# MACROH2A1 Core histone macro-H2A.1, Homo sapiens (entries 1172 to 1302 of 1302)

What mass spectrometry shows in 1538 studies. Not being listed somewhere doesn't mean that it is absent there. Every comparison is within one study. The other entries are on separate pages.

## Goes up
- culture supernatant of human THP-1 cells; TNF plus cycloheximide (24 h) vs before treatment: 2.2-fold (n=4)
- human THP-1 monocytic cells; 40 nM bis-HTE-dd-cGAMP for 18 h vs untreated: 1.9-fold (n=4)
- PMA-differentiated human THP-1 macrophages; MVA infection (12 h) vs mock-infected (12 h): 1.4-fold (n=2)
- PMA-differentiated human THP-1 macrophages; MVA infection with cytosine arabinoside (12 h) vs mock-infected (12 h): 1.3-fold (n=2)
- PMA-differentiated human THP-1 macrophages vs human THP-1 cells; PMA-differentiated M0 macrophages vs undifferentiated THP-1 monocytes: 3-fold (n=3)
- human naive pluripotent stem cells differentiated in 2D culture toward trophectoderm; 2% DMSO vs N2B27 medium without DMSO: 2.3-fold
- human U1 promonocytic cells latently infected with HIV-1; DON vs untreated: 1.5-fold (n=3)
- human U1 promonocytic cells latently infected with HIV-1; DON plus prostratin vs untreated: 1.5-fold (n=3)
- chromatin fraction of human U2OS cells; H2O2 (60 min) vs untreated: 6.5-fold (n=4)
- human U937 promonocytic cells; DON vs untreated: 1.7-fold (n=3)
- human U937 promonocytic cells; DON plus prostratin vs untreated: 1.8-fold (n=3)
- human WaGa Merkel cell carcinoma cells; TA shRNA knockdown vs no knockdown, both with doxycycline for 9 days: 1.7-fold (n=3)
- human WaGa Merkel cell carcinoma cells; TA shRNA knockdown vs wild type (10 days): 2.1-fold (n=3)

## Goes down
- human 22Rv1 prostate cancer cells vs human RWPE-1 benign prostate epithelial cells; 22Rv1 prostate cancer cells vs benign RWPE-1 cells, both in MEM: 5.3-fold (n=3)
- human A1847 ovarian cancer cells; dBET6-resistant vs parental: 1.5-fold (n=4)
- human A1847 ovarian cancer cells; thalidomide-degrader-resistant vs parental: 1.7-fold (n=4)
- primary B cells isolated from human peripheral blood and cultured; EBV infection (2 days) vs uninfected: 1.6-fold (n=3)
- primary B cells isolated from human peripheral blood and cultured; EBV infection (4 days) vs uninfected: 2.7-fold (n=3)
- primary B cells isolated from human peripheral blood and cultured; EBV infection (7 days) vs uninfected: 3.1-fold (n=3)
- primary B cells isolated from human peripheral blood and cultured; EBV infection (14 days) vs uninfected: 3.2-fold (n=3)
- primary B cells isolated from human peripheral blood and cultured; EBV infection (28 days) vs uninfected: 3.4-fold (n=3)
- human BT-549 breast cancer cells vs human MCF-10A breast epithelial cells; BT-549 triple-negative breast cancer cells vs non-tumorigenic MCF-10A cells: 2.3-fold (n=9)
- human DU145 prostate cancer cells; menadione vs untreated: 1.6-fold (n=4)
- acid-extracted nuclear proteins from human H9 embryonic stem cells; naive (passage 12 of conversion) vs primed hESCs: 5.1-fold (n=4)
- acid-extracted nuclear proteins from human H9 embryonic stem cells; passage 6 of conversion vs primed hESCs: 3-fold (n=4)
- acid-extracted nuclear proteins from human H9 embryonic stem cells; passage 9 of conversion vs primed hESCs: 5.8-fold (n=4)
- human HAP1 cells; NAA30 knockout vs wild type: 2.7-fold (n=4)
- human HAP1 cells; NAA35 knockout vs wild type: 2.6-fold (n=4)
- human HAP1 cells; NAA38 knockout vs wild type: 2.2-fold (n=4)
- urea-soluble insoluble fraction of human HEK293 cells transfected with huntingtin exon 1 constructs; Httex1 72Q vs Httex1 16Q: 2-fold (n=3)
- urea-soluble insoluble fraction of human HEK293 cells transfected with huntingtin exon 1 constructs; Httex1 72Q-GFP vs GFP alone: 1.6-fold (n=3)
- lysosomes purified from human HEK293T cells; LYSET knockout vs wild type: 2.1-fold (n=3)
- human embryonic stem cell-derived skeletal muscle myotubes (GENEA016 line) differentiated in culture; follistatin vs untreated: 1.5-fold (n=3)
- human Huh7 hepatoma cells; SARS-CoV infection (24 h) vs mock: 1.3-fold (n=3)
- human Huh7 hepatoma cells; SARS-CoV infection (48 h) vs mock: 1.5-fold (n=3)
- lysosomes isolated by Lyso-IP from human K562 CRISPRi cells (total lysosomal extract); MYLIP knockdown vs non-targeting control: 1.7-fold (n=3)
- lysosomes isolated by Lyso-IP from human K562 CRISPRi cells (total lysosomal extract); ATP6V1E1 knockdown vs non-targeting control: 3.4-fold (n=3)
- kidney organoids differentiated from human induced pluripotent stem cells; day 34 vs day 22 of differentiation: 1.6-fold (n=3)
- fresh-frozen tumour tissue from patients with liver or bile duct cancers; hepatocellular carcinoma vs intrahepatic cholangiocarcinoma on normal liver: 6.4-fold (n=6)
- human LNCaP prostate cancer cells vs human RWPE-1 benign prostate epithelial cells; LNCaP prostate cancer cells vs benign RWPE-1 cells, both in MEM: 3.5-fold (n=3)
- monocyte-derived myeloid cells from healthy human blood donors vs monocytes from healthy human blood donors; M1 macrophages vs monocytes: 2.1-fold (n=3)
- monocyte-derived myeloid cells from healthy human blood donors vs monocytes from healthy human blood donors; M2 macrophages vs monocytes: 2.2-fold (n=3)
- single human MDA cells; fixed for 24 h (1) vs fresh: 1.5-fold (n=19)
- human MDA-MB-231 triple-negative breast cancer cells; TR-57 (150 nM, 48 h) vs DMSO vehicle: 1.5-fold (n=11)
- human MDA-MB-231 breast cancer cells vs human MCF-10A breast epithelial cells; MDA-MB-231 triple-negative breast cancer cells vs non-tumorigenic MCF-10A cells: 1.7-fold (n=9)
- WHO grade I meningioma tumour tissue from patients; formalin-fixed paraffin-embedded vs fresh frozen preservation: 2.5-fold (n=8)
- human MRC-5 lung fibroblast cells; baicalein vs control, both stimulated with TGF-β1: 2.1-fold (n=3)
- primary human myotubes differentiated in culture from skeletal muscle myoblasts in serum-free medium; IGF1 supplementation vs none, day 3 of differentiation: 1.8-fold (n=4)
- primary human myotubes differentiated in culture from skeletal muscle myoblasts in serum-free medium; IGF1 supplementation vs none, day 5 of differentiation: 2.2-fold (n=4)
- primary human myotubes differentiated in culture from skeletal muscle myoblasts in serum-free medium; IGF1 supplementation vs none, day 7 of differentiation: 2.1-fold (n=4)
- primary human myotubes differentiated in culture from skeletal muscle myoblasts in serum-free medium; IGF1 supplementation vs none, day 8 of differentiation: 2-fold (n=4); this study has 2 more such comparisons
- human PC3 prostate cancer cells vs human RWPE-1 benign prostate epithelial cells; PC3 prostate cancer cells vs benign RWPE-1 cells, both in MEM: 6.6-fold (n=3)
- human RD embryonal rhabdomyosarcoma cells; STAU1 knockdown vs control: 2-fold (n=3)
- saliva of adults with stage III grade C periodontitis; 1 month after non-surgical periodontal treatment vs before treatment: 3.1-fold (n=10)
- saliva of adults with stage III grade C periodontitis; 6 months after non-surgical periodontal treatment vs before treatment: 3.1-fold (n=10)
- in vitro differentiated human SGBS adipocytes; 10 µM TBBPS vs DMSO (4 days): 1.9-fold (n=4)
- human SH-SY5Y neuroblastoma cells infected with Trypanosoma cruzi; ST8Sia2 siRNA silencing vs transfection reagent alone, both infected with T. cruzi: 2.6-fold (n=3)
- culture supernatant of human U937 cells; TNF plus Smac mimetic plus IDN-6556 (7 h) vs untreated: 2.6-fold (n=4)
- culture supernatant of human U937 cells; IDN-6556 added to TNF plus Smac mimetic (7 h): 7.8-fold (n=4)

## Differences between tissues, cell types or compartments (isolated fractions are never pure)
- Homo sapiens A549 cells; late vs early endosomes, infected without amphotericin B: 2.6-fold higher (n=3)
- Homo sapiens extracellular vesicles; adipocyte-fraction EVs vs stromal vascular fraction EVs: 12-fold lower (n=11)
- Homo sapiens; primary adipocytes vs stromal vascular fraction: 8.1-fold lower (n=7)
- Homo sapiens CD4+ T cells; nucleus vs cytosol, resting cells: 20-fold higher (n=3)
- cortical brain tissue of healthy adult humans; isolated cerebral vessels vs bulk cortical tissue: 2.9-fold higher (n=4)
- Homo sapiens cultured cells; nucleus vs cytoplasm in mock-infected cells: quantified only in mock nucleus (n=4)
- conditioned medium of human DiFi colorectal cancer cells; supermeres vs extracellular vesicle pellet, 2D culture: 3.8-fold lower (n=3)
- conditioned medium of human DiFi colorectal cancer cells; supermeres vs extracellular vesicle pellet, 3D culture: quantified only in EV pellet 3D (n=3)
- conditioned medium of human DiFi colorectal cancer cells grown in a 3D hollow-fiber bioreactor; heavy EVs vs small EVs: 59-fold higher (n=4)
- Homo sapiens; embryonic stem cells vs foreskin fibroblasts: 2.4-fold lower (n=3)
- Homo sapiens; fibroblasts vs embryonic stem cells: 2.6-fold higher (n=3)
- Homo sapiens; fibroblasts vs iPSCs: 1.7-fold higher (n=3)
- Homo sapiens; foreskin fibroblasts vs HS980 embryonic stem cells: 1.5-fold higher (n=3)
- Homo sapiens foreskin fibroblasts; nuclear vs cytoplasmic fraction, mock-infected: 22-fold higher (n=3)
- Homo sapiens HEK293F cells; nuclear fraction vs cytoplasmic fraction: 300-fold higher (n=4)
- Homo sapiens; HT-29 cells vs iPSCs: 3-fold higher (n=3)
- Homo sapiens iPSC-derived cortical neurons; neurites vs somata, wild-type ZNF804A: 2.6-fold lower (n=5)
- extracellular vesicles from conditioned medium of human Jurkat cells; 30,000 g pellet vs 10,000 g pellet: 4.7-fold lower (n=3)
- extracellular vesicles from conditioned medium of human Jurkat cells; 100,000 g pellet vs 10,000 g pellet: 8.9-fold higher (n=3)
- sorted cells of the IDH1-mutant astrocytoma-derived line LGG275 after growth factor withdrawal; CD44-negative GLAST-negative oligodendrocyte-like cells vs CD44-positive GLAST-positive astrocyte-like cells: 1.6-fold higher (n=3)
- laser-microdissected formalin-fixed paraffin-embedded lung sections from people with idiopathic pulmonary fibrosis; blood vessels vs alveoli: 2.7-fold lower (n=3)
- extracellular vesicles from human MDA-MB-231 breast cancer cells; MoVes vs small EVs: 30-fold lower (n=3)
- Homo sapiens extracellular vesicles; MDA-MB-453 exosomes vs MCF7 exosomes: 1.9-fold higher (n=4)
- serum-free conditioned medium of human MRC5 lung fibroblasts; extracellular vesicle fraction vs soluble factor fraction: 3.4-fold higher (n=5)
- human neural stem cells; nucleus vs whole cell input: 39-fold higher (n=4)
- human neural stem cells; nucleus vs cytosol: 47-fold higher (n=4)
- Homo sapiens; islets vs exocrine tissue, non-pregnant: 1.7-fold higher (n=6)
- Homo sapiens; stroma vs tumor epithelium: 2.1-fold lower (n=15)
- Homo sapiens; RKO cells vs iPSCs: 4.6-fold higher (n=3)
- Homo sapiens cell surface; RS4;11 B-ALL cells vs EBV B lymphoblastoid cells: 4-fold higher (n=3)
- Homo sapiens; skull vs pelvis: 1.6-fold lower (n=15)
- formalin-fixed paraffin-embedded mid-gestation human fetal brain tissue (14-16 gestational weeks); spinal cord vs cerebral cortex: 2.7-fold lower (n=6)
- Homo sapiens; subacromial bursa vs supraspinatus tendon: 1.5-fold higher (n=7)
- human SW480 colorectal cancer cells; small extracellular vesicles vs cell lysate: 6.4-fold lower (n=3)
- human SW480 colorectal cancer cells; small membrane-bound remnants vs cell lysate: 7.3-fold higher (n=3)
- Homo sapiens trophectoderm stem cells; extracellular vesicles vs whole cell lysate: 3.8-fold lower (n=6)
- Homo sapiens; type 2 vs type 1 fibres, before training: 3.6-fold lower (n=4)
- Homo sapiens; whole adipose tissue vs stromal vascular fraction: 3.3-fold lower (n=7)
- laser-microdissected formalin-fixed post-mortem human brain tissue; white matter vs cortex in control brain: 1.9-fold higher (n=3)

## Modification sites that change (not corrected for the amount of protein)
- K116 ubiquitylation (GlyGly on lysine) (O75367): left atrial appendage tissue of patients undergoing cardiac valve surgery; atrial fibrillation vs sinus rhythm: 1.6-fold higher (n=3)
- K123 ubiquitylation (GlyGly on lysine) (O75367): left atrial appendage tissue of patients undergoing cardiac valve surgery; atrial fibrillation vs sinus rhythm: 2.5-fold higher (n=3)
- K134 acetylation (O75367): human HAP1 cells; MS-275 (3 µM, 24 h) vs untreated: 1.6-fold higher (n=3)
- S138 phosphorylation (O75367): human PANC-1 pancreatic carcinoma cells; vvDD-IL2 vaccinia virus infection vs mock: 1.7-fold lower (n=4)
- S138 phosphorylation (O75367): human retinal pigment epithelial cells; USP7 inhibitor (2 h) vs untreated: 1.3-fold lower (n=3)
- S138 phosphorylation (O75367): human retinal pigment epithelial cells; USP7 inhibitor (4 h) vs untreated: 1.4-fold lower (n=2)
- S138 phosphorylation (O75367): human retinal pigment epithelial cells; okadaic acid vs untreated: 2-fold lower (n=3)
- S138 phosphorylation (O75367): human pluripotent stem cells differentiating into cerebral organoids; 1 day vs 0 min of differentiation: 1.3-fold lower (n=4)
- S170 phosphorylation (O75367): human PANC-1 pancreatic carcinoma cells; vvDD-IL2 vaccinia virus infection vs mock: 1.5-fold higher (n=4)
- S170 phosphorylation (O75367): differentiated human SGBS adipocytes at day 12 vs human SGBS preadipocytes; differentiated adipocytes (solvent) vs preadipocytes: quantified only in solvent (n=4)
- S170 phosphorylation (O75367): human SW837 colorectal cancer cells; MRTX1257 (24 h) vs DMSO: 1.4-fold higher (n=4)
- S173 phosphorylation (O75367): human BT-474 cells; 10% serum (10 min) vs untreated: 190-fold lower (n=4)
- S173 phosphorylation (O75367): human MIA PaCa-2 pancreatic cancer cells; MRTX1257 (24 h) vs DMSO: 1.5-fold higher (n=4)
- S173 phosphorylation (O75367): human OVCAR5 ovarian cancer cells; cisplatin for 24 h vs untreated, V5-CT45 cells: 1.5-fold higher (n=4)
- S173 phosphorylation (O75367): human pluripotent stem cells differentiating into cerebral organoids; 8 days vs 0 min of differentiation: 1.7-fold higher (n=4)
- S173 phosphorylation (O75367): human SW837 colorectal cancer cells; MRTX1257 (72 h) vs DMSO: 1.4-fold higher (n=4)
- T129 phosphorylation (O75367): human 5637 bladder cancer cells; hypoxia and glucose deprivation vs normoxia and glucose-replete: 2.8-fold lower (n=3)
- T129 phosphorylation (O75367): human BL-2 Burkitt lymphoma cells; 30 min anti-IgM stimulation vs unstimulated, both with DMSO solvent: 1.3-fold lower (n=2)
- T129 phosphorylation (O75367): human HCT116 cells; Salmonella infection (30 min) vs uninfected: 1.8-fold lower (n=3)
- T129 phosphorylation (O75367): human HCT116 cells; Salmonella infection (2 h) vs uninfected: 3.2-fold lower (n=3)
- T129 phosphorylation (O75367): human Jurkat T cells; activation for 18 h vs unstimulated: 2.3-fold higher (n=3)
- T129 phosphorylation (O75367): human PANC-1 pancreatic carcinoma cells; vvDD-IL2 vaccinia virus infection vs mock: 1.5-fold lower (n=4)
- T129 phosphorylation (O75367): human retinal pigment epithelial cells; okadaic acid vs untreated: 1.4-fold lower (n=3)
- T129 phosphorylation (O75367): human RPE1 epithelial cells; DYRK1B-SFB overexpression (doxycycline, 36 h) vs DYRK1B control line: 1.9-fold lower (n=2)
- T129 phosphorylation (O75367): human RPE-1 retinal pigment epithelial cells; DYRK1A(WT)-SFB overexpression vs parental: 2.1-fold lower (n=4)
- T129 phosphorylation (O75367): human RPE-1 retinal pigment epithelial cells; kinase-dead DYRK1A(K188R)-SFB vs wild-type DYRK1A-SFB overexpression: 3.2-fold higher (n=4)
- T129 phosphorylation (O75367): human SW-480 colorectal adenocarcinoma cells; LB-100 (4 µM, 12 h) vs untreated: 2.6-fold higher (n=4)
- T174 phosphorylation (O75367): human BT-474 cells; 10% serum (10 min) vs untreated: 82-fold higher (n=4)
- T178 phosphorylation (O75367): human HCT116 cells; Salmonella infection (30 min) vs uninfected: 2.4-fold higher (n=3)
- T178 phosphorylation (O75367): human HCT116 cells; Salmonella infection (2 h) vs uninfected: 3.6-fold higher (n=3)
- T178 phosphorylation (O75367): human MIA PaCa-2 pancreatic cancer cells; MRTX1257 (24 h) vs DMSO: 1.3-fold higher (n=4)
- T178 phosphorylation (O75367): human ML-1 cells; 10% serum (10 min) vs untreated: 1.6-fold lower (n=4)
- T178 phosphorylation (O75367): human pluripotent stem cells differentiating into cerebral organoids; 8 days vs 0 min of differentiation: 1.8-fold higher (n=4)